**9(10)-EpOME**

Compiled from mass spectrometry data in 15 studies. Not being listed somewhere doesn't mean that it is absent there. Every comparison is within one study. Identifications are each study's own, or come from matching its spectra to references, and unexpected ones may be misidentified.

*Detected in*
blood plasma (Homo sapiens)	4 studies
blood serum (Mus musculus)	2 studies
corpus luteum (Bos taurus)	1 study
umbilical cord blood plasma (Homo sapiens)	1 study
bronchoalveolar lavage fluid (Macaca mulatta)	1 study
blood plasma (Macaca mulatta)	1 study
left lung (Macaca mulatta)	1 study
right lung (Macaca mulatta)	1 study
trachea (Macaca mulatta)	1 study
adipose tissue (Mus musculus)	1 study
blood plasma (Mus musculus)	1 study
cecal contents (Mus musculus)	1 study
cecal contents (Mus musculus with Eggerthella lenta)	1 study
large intestine contents (Mus musculus)	1 study
large intestine contents (Mus musculus with Eggerthella lenta)	1 study
small intestine contents (Mus musculus)	1 study
small intestine contents (Mus musculus with Eggerthella lenta)	1 study
blood plasma (Ovis aries)	1 study
adipose tissue (Ovis aries)	1 study
colon (Rattus norvegicus)	1 study
blood plasma (Rattus norvegicus)	1 study
small intestine lumen (microbial community with Homo sapiens)	1 study
stool (microbial community with Homo sapiens)	1 study

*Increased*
NAFLD vs healthy control — blood plasma of adult humans — 2.4-fold (n=18)
EPA-FFA vs control diet — blood plasma of male F344 Pirc rats — 2.3-fold (n=7)

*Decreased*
coconut oil high-fat diet vs chow diet — blood plasma of male C57BL/6N mice fed for 24 weeks — 3.6-fold (n=4)